**Macaca fascicularis UCHL5 Ubiquitin carboxyl-terminal hydrolase**

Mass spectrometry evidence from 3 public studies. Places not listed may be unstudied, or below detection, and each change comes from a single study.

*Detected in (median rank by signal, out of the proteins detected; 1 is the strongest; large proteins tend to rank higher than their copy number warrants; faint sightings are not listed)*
liver — rank 2200 of 4300 (1 study)
cerebral cortex — rank 2700 of 5300 (1 study)

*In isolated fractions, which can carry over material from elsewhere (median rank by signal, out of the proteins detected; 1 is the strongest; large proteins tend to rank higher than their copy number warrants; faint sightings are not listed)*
cerebral cortex, synaptosomes — rank 2400 of 7900 (1 study)